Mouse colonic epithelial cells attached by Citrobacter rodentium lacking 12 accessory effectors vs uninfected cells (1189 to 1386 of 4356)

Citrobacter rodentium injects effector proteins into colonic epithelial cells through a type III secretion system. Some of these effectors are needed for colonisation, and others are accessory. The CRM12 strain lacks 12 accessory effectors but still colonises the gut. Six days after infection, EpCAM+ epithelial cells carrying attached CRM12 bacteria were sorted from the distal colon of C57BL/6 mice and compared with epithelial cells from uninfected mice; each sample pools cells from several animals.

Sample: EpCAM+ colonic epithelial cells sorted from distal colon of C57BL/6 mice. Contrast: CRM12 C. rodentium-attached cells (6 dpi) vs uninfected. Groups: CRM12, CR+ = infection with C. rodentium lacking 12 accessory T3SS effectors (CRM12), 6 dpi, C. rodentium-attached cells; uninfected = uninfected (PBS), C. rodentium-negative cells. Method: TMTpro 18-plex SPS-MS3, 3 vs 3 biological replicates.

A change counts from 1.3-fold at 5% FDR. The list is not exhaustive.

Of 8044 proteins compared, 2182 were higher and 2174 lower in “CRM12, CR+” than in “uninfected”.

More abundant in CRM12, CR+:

| gene name | name | matched species | fold change |
| --- | --- | --- | --- |
| ispG | 4-hydroxy-3-methylbut-2-en-1-yl diphosphate synthase (flavodoxin) | Citrobacter rodentium | 4.3x |
| fumA | Fumarate hydratase class I | Citrobacter rodentium | 4.3x |
| ribH | 6,7-dimethyl-8-ribityllumazine synthase | Citrobacter rodentium | 4.3x |
| ROD_10291 | Uncharacterized protein | Citrobacter rodentium | 4.3x |
| katE | Catalase | Citrobacter rodentium | 4.3x |
| infC | Translation initiation factor IF-3 | Citrobacter rodentium | 4.3x |
| gst | Glutathione S-transferase | Citrobacter rodentium | 4.3x |
| parA | Putative plasmid partitioning protein | Citrobacter rodentium | 4.3x |
| galM | Aldose 1-epimerase | Citrobacter rodentium | 4.3x |
| kdsA | 2-dehydro-3-deoxyphosphooctonate aldolase | Citrobacter rodentium | 4.3x |
| proC | Pyrroline-5-carboxylate reductase | Citrobacter rodentium | 4.3x |
| Wrn | Bifunctional 3'-5' exonuclease/ATP-dependent helicase WRN | Mus musculus | 4.3x |
| nemA | N-ethylmaleimide reductase | Citrobacter rodentium | 4.2x |
| tkrA | Glyoxylate/hydroxypyruvate reductase B | Citrobacter rodentium | 4.2x |
| ilvH | Acetolactate synthase small subunit | Citrobacter rodentium | 4.2x |
| Il18bp | Interleukin-18-binding protein | Mus musculus | 4.2x |
| kfcE | Putative fimbrial chaperone protein | Citrobacter rodentium | 4.2x |
| proS | Proline--tRNA ligase | Citrobacter rodentium | 4.2x |
| rnc | Ribonuclease 3 | Citrobacter rodentium | 4.2x |
| tsx | Nucleoside-specific channel-forming protein Tsx | Citrobacter rodentium | 4.2x |
| artI | Arginine ABC transporter, substrate-binding protein | Citrobacter rodentium | 4.2x |
| fdoG | Formate dehydrogenase-O, major subunit | Citrobacter rodentium | 4.2x |
| mdoH | Glucans biosynthesis glucosyltransferase H | Citrobacter rodentium | 4.2x |
| glnS | Glutamine--tRNA ligase | Citrobacter rodentium | 4.2x |
| ihfB | Integration host factor subunit beta | Citrobacter rodentium | 4.2x |
| ilvI | Acetolactate synthase | Citrobacter rodentium | 4.2x |
| ROD_49501 | Transposase | Citrobacter rodentium | 4.2x |
| Sting1 | Stimulator of interferon genes protein | Mus musculus | 4.2x |
| modA | Molybdate ABC transporter, substrate-binding protein | Citrobacter rodentium | 4.2x |
| ROD_31501 | Putative exported protein | Citrobacter rodentium | 4.1x |
| srlQ | Arabinose 5-phosphate isomerase | Citrobacter rodentium | 4.1x |
| gltI | Glutamate/aspartate ABC transporter,substrate-binding protein | Citrobacter rodentium | 4.1x |
| lrhA | NADH dehydrogenase operon transcriptional regulator | Citrobacter rodentium | 4.1x |
| tolC | Outer membrane protein TolC | Citrobacter rodentium | 4.1x |
| pdxJ | Pyridoxine 5'-phosphate synthase | Citrobacter rodentium | 4.1x |
| ROD_30121 | T3SS component | Citrobacter rodentium | 4.1x |
| ROD_18361 | Putative hydrolase | Citrobacter rodentium | 4.1x |
| gyrA | DNA gyrase subunit A | Citrobacter rodentium | 4.1x |
| ROD_14451 | Putative oxidoreductase | Citrobacter rodentium | 4.1x |
| pstS | Phosphate-binding protein PstS | Citrobacter rodentium | 4.1x |
| exbB | Biopolymer transport protein ExbB | Citrobacter rodentium | 4.1x |
| pepD | Aminoacyl-histidine dipeptidase | Citrobacter rodentium | 4.1x |
| Lamc2 | Laminin subunit gamma-2 | Mus musculus | 4x |
| ROD_46171 | Probable sigma(54) modulation protein | Citrobacter rodentium | 4x |
| dcd | dCTP deaminase | Citrobacter rodentium | 4x |
| htpX | Protease HtpX | Citrobacter rodentium | 4x |
| mutS | DNA mismatch repair protein MutS | Citrobacter rodentium | 4x |
| hisC | Histidinol-phosphate aminotransferase | Citrobacter rodentium | 4x |
| emrA | Multidrug resistance protein A | Citrobacter rodentium | 4x |
| ROD_32951 | UPF0307 protein ROD_32951 | Citrobacter rodentium | 4x |
| ROD_33731 | Protein adenylyltransferase | Citrobacter rodentium | 4x |
| engA | GTPase Der | Citrobacter rodentium | 4x |
| tktB | Transketolase | Citrobacter rodentium | 4x |
| msbA | Lipid A export ATP-binding/permease protein | Citrobacter rodentium | 4x |
| ROD_32721 | Putative transporter | Citrobacter rodentium | 4x |
| argE | Acetylornithine deacetylase | Citrobacter rodentium | 4x |
| accB | Biotin carboxyl carrier protein of acetyl-CoA carboxylase | Citrobacter rodentium | 4x |
| ubiD | 3-octaprenyl-4-hydroxybenzoate carboxy-lyase | Citrobacter rodentium | 4x |
| ROD_06721 | PhoH-like protein | Citrobacter rodentium | 4x |
| valS | Valine--tRNA ligase | Citrobacter rodentium | 4x |
| livG | High-affinity branched-chain amino acid ABC transporter, ATP-binding protein | Citrobacter rodentium | 4x |
| aroK | Shikimate kinase 1 | Citrobacter rodentium | 4x |
| dnaN | Beta sliding clamp | Citrobacter rodentium | 3.9x |
| tsaD | tRNA N6-adenosine threonylcarbamoyltransferase | Citrobacter rodentium | 3.9x |
| asmA | Putative outer membrane assembly protein | Citrobacter rodentium | 3.9x |
| acrB | Efflux pump membrane transporter | Citrobacter rodentium | 3.9x |
| lysS | Lysine--tRNA ligase | Citrobacter rodentium | 3.9x |
| Gramd2b | GRAM domain-containing protein 2B | Mus musculus | 3.9x |
| murA | UDP-N-acetylglucosamine 1-carboxyvinyltransferase | Citrobacter rodentium | 3.9x |
| phoU | Phosphate-specific transport system accessory protein PhoU | Citrobacter rodentium | 3.9x |
| ftsX | Cell division protein FtsX | Citrobacter rodentium | 3.9x |
| ROD_20791 | DUF4747 family protein | Citrobacter rodentium | 3.9x |
| pepQ | Xaa-Pro dipeptidase | Citrobacter rodentium | 3.9x |
| slyA | Transcriptional regulator SlyA | Citrobacter rodentium | 3.9x |
| Far1 | Fatty acyl-CoA reductase 1 | Mus musculus | 3.9x |
| prfB | Peptide chain release factor 2 | Citrobacter rodentium | 3.9x |
| pyrB | Aspartate carbamoyltransferase | Citrobacter rodentium | 3.9x |
| yihI | Der GTPase-activating protein YihI | Citrobacter rodentium | 3.9x |
| mog | Molybdopterin biosynthesis Mog protein | Citrobacter rodentium | 3.8x |
| rpoE | RNA polymerase sigma factor | Citrobacter rodentium | 3.8x |
| azoR | FMN dependent NADH:quinone oxidoreductase | Citrobacter rodentium | 3.8x |
| mrcA | Penicillin-binding protein 1A | Citrobacter rodentium | 3.8x |
| Spry4 | Protein sprouty homolog 4 | Mus musculus | 3.8x |
| dnaA | Chromosomal replication initiator protein DnaA | Citrobacter rodentium | 3.8x |
| Mgat4c | Alpha-1,3-mannosyl-glycoprotein 4-beta-N-acetylglucosaminyltransferase C | Mus musculus | 3.8x |
| ROD_41311 | Putative DNA binding protein | Citrobacter rodentium | 3.8x |
| cysA | Sulphate ABC transporter, ATP-binding protein | Citrobacter rodentium | 3.8x |
| rfbC | dTDP-4-dehydrorhamnose 3,5-epimerase | Citrobacter rodentium | 3.8x |
| cysS | Cysteine--tRNA ligase | Citrobacter rodentium | 3.8x |
| rluB | Pseudouridine synthase | Citrobacter rodentium | 3.8x |
| ROD_35701 | Putative monooxygenase | Citrobacter rodentium | 3.8x |
| add | Adenosine deaminase | Citrobacter rodentium | 3.8x |
| ROD_16031 | Putative lipoprotein | Citrobacter rodentium | 3.8x |
| cysB | Cys regulon transcriptional activator | Citrobacter rodentium | 3.8x |
| ROD_35941 | Putative membrane protein | Citrobacter rodentium | 3.8x |
| purD | Phosphoribosylamine--glycine ligase | Citrobacter rodentium | 3.8x |
| dapB | 4-hydroxy-tetrahydrodipicolinate reductase | Citrobacter rodentium | 3.8x |
| znuA | High-affinity zinc uptake system protein ZnuA | Citrobacter rodentium | 3.7x |
| ispH | 4-hydroxy-3-methylbut-2-enyl diphosphate reductase | Citrobacter rodentium | 3.7x |

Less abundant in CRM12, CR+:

| gene name | protein name | fold change |
| --- | --- | --- |
| Cab39 | Calcium-binding protein 39 | 2x |
| Nmt2 | Glycylpeptide N-tetradecanoyltransferase 2 | 2x |
| Eml4 | Echinoderm microtubule-associated protein-like 4 | 2x |
| Adh5 | Alcohol dehydrogenase class-3 | 2x |
| Prune1 | Exopolyphosphatase PRUNE1 | 2x |
| Clic4 | Chloride intracellular channel protein 4 | 2x |
| Smap | Small acidic protein | 2x |
| Ikbkg | NF-kappa-B essential modulator | 2x |
| Arhgap5 | Rho GTPase-activating protein 5 | 2x |
| Grb2 | Growth factor receptor-bound protein 2 | 2x |
| Slc5a1 | Sodium/glucose cotransporter 1 | 2x |
| Sri | Sorcin | 2x |
| Ferry3 | FERRY endosomal RAB5 effector complex subunit 3 | 2x |
| Tspan33 | Tetraspanin-33 | 2x |
| Rela | Transcription factor p65 | 2x |
| Jchain | Immunoglobulin J chain | 2x |
| Gsdmd | Gasdermin-D | 2x |
| Sowahc | Ankyrin repeat domain-containing protein SOWAHC | 2x |
| Mblac1 | Metallo-beta-lactamase domain-containing protein 1 | 2x |
| Uck1 | Uridine-cytidine kinase 1 | 2x |
| Igkc | Immunoglobulin kappa constant | 2x |
| Cpq | Carboxypeptidase Q | 2x |
| Map2k1 | Dual specificity mitogen-activated protein kinase kinase 1 | 2x |
| Wipf2 | WAS/WASL-interacting protein family member 2 | 2x |
| Tuba1c | Tubulin alpha-1C chain | 2x |
| Hdac5 | Histone deacetylase 5 | 2x |
| Arpc1b | Actin-related protein 2/3 complex subunit 1B | 2x |
| Kctd12 | BTB/POZ domain-containing protein KCTD12 | 2x |
| Leng9 | Leukocyte receptor cluster member 9 | 2x |
| Zmiz1 | Zinc finger MIZ domain-containing protein 1 | 2x |
| Tns3 | Tensin-3 | 2x |
| Cdk18 | Cyclin-dependent kinase 18 | 2x |
| Igbp1 | Immunoglobulin-binding protein 1 | 2x |
| Bpnt1 | 3'(2'),5'-bisphosphate nucleotidase 1 | 2x |
| Fahd1 | Oxaloacetate tautomerase FAHD1, mitochondrial | 2x |
| Ppp2r2a | Serine/threonine-protein phosphatase 2A 55 kDa regulatory subunit B alpha isoform | 2x |
| Rpl12 | Large ribosomal subunit protein uL11 | 2x |
| Hmga1 | High mobility group protein HMG-I/HMG-Y | 2x |
| Pls3 | Plastin-3 | 2x |
| Nub1 | NEDD8 ultimate buster 1 | 2x |
| Tbk1 | Serine/threonine-protein kinase TBK1 | 2x |
| Gclm | Glutamate--cysteine ligase regulatory subunit | 2x |
| Pter | N-acetyltaurine hydrolase | 2x |
| Tardbp | TAR DNA-binding protein 43 | 2x |
| Pitpnb | Phosphatidylinositol transfer protein beta isoform | 2x |
| Grb7 | Growth factor receptor-bound protein 7 | 2x |
| Synpo | Synaptopodin | 2x |
| Prpsap2 | Phosphoribosyl pyrophosphate synthase-associated protein 2 | 2x |
| Necap2 | Adaptin ear-binding coat-associated protein 2 | 2x |
| Dstn | Destrin | 1.9x |
| Pank4 | 4'-phosphopantetheine phosphatase | 1.9x |
| Ywhae | 14-3-3 protein epsilon | 1.9x |
| Rilp | Rab-interacting lysosomal protein | 1.9x |
| Hdhd2 | Haloacid dehalogenase-like hydrolase domain-containing protein 2 | 1.9x |
| Ahcyl2 | Putative adenosylhomocysteinase 3 | 1.9x |
| Rps6ka1 | Ribosomal protein S6 kinase alpha-1 | 1.9x |
| Mthfd1 | C-1-tetrahydrofolate synthase, cytoplasmic | 1.9x |
| Niban2 | Protein Niban 2 | 1.9x |
| Lancl1 | Glutathione S-transferase LANCL1 | 1.9x |
| Clybl | Citramalyl-CoA lyase, mitochondrial | 1.9x |
| Nr1d1 | Nuclear receptor subfamily 1 group D member 1 | 1.9x |
| Qdpr | Dihydropteridine reductase | 1.9x |
| Abi1 | Abl interactor 1 | 1.9x |
| Rigi | Antiviral innate immune response receptor RIG-I | 1.9x |
| Gnpnat1 | Glucosamine 6-phosphate N-acetyltransferase | 1.9x |
| Nudt17 | m7GpppN-mRNA hydrolase NUDT17 | 1.9x |
| Fzd5 | Frizzled-5 | 1.9x |
| Ctss | Cathepsin S | 1.9x |
| Commd7 | COMM domain-containing protein 7 | 1.9x |
| Chchd4 | Mitochondrial intermembrane space import and assembly protein 40 | 1.9x |
| Nck2 | Cytoplasmic protein NCK2 | 1.9x |
| Rplp1 | Large ribosomal subunit protein P1 | 1.9x |
| Tbc1d22a | TBC1 domain family member 22A | 1.9x |
| Mif4gd | MIF4G domain-containing protein | 1.9x |
| Hmgb2 | High mobility group protein B2 | 1.9x |
| Commd5 | COMM domain-containing protein 5 | 1.9x |
| RtcA | RNA 3'-terminal phosphate cyclase | 1.9x |
| Ywhag | 14-3-3 protein gamma | 1.9x |
| Rnasel | 2-5A-dependent ribonuclease | 1.9x |
| Rras | Ras-related protein R-Ras | 1.9x |
| Maoa | Amine oxidase [flavin-containing] A | 1.9x |
| Aprt | Adenine phosphoribosyltransferase | 1.9x |
| Bles03 | UPF0696 protein C11orf68 homolog | 1.9x |
| Hnrnph1 | Heterogeneous nuclear ribonucleoprotein H | 1.9x |
| Pin1 | Peptidyl-prolyl cis-trans isomerase NIMA-interacting 1 | 1.9x |
| Ctif | CBP80/20-dependent translation initiation factor | 1.9x |
| Gna13 | Guanine nucleotide-binding protein subunit alpha-13 | 1.9x |
| Guk1 | Guanylate kinase | 1.9x |
| Mast2 | Microtubule-associated serine/threonine-protein kinase 2 | 1.9x |
| Sec23ip | SEC23-interacting protein | 1.9x |
| Vwa8 | von Willebrand factor A domain-containing protein 8 | 1.9x |
| Ecpas | Proteasome adapter and scaffold protein ECM29 | 1.9x |
| Ncoa3 | Nuclear receptor coactivator 3 | 1.9x |
| Pdcd4 | Programmed cell death protein 4 | 1.9x |
| Mif | Macrophage migration inhibitory factor | 1.9x |
| Map4k5 | Mitogen-activated protein kinase kinase kinase kinase 5 | 1.9x |
| Macrod1 | ADP-ribose glycohydrolase MACROD1 | 1.9x |
| Arhgdia | Rho GDP-dissociation inhibitor 1 | 1.9x |
| Il18 | Interleukin-18 | 1.9x |